XP_017274044.1, histone H1.0-B in Kryptolebias marmoratus

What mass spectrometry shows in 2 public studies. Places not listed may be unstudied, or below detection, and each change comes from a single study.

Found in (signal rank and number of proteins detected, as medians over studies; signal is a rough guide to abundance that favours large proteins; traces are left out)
- forebrain: #67 of 1200 (1 study)
- brain: #250 of 810 (1 study)
- liver: #270 of 800 (1 study)